**Cer 18:1;O3/23:0**

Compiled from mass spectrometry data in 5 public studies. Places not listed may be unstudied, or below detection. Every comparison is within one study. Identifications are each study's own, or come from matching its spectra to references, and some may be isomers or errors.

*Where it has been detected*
skeletal muscle (Danio rerio)	1 study
fruit (Fragaria x ananassa)	1 study
bone (Homo sapiens)	1 study
A375 cells (Homo sapiens)	1 study
leaf (Lactuca sativa)	1 study
fruit (Malus domestica)	1 study
bone marrow-derived macrophages (Mus musculus)	1 study
leaf (Ocimum basilicum)	1 study
fruit (Solanum lycopersicum)	1 study

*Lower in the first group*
bone marrow-derived macrophages from mice | LPS plus IFNγ vs untreated | 4.7× (n=4)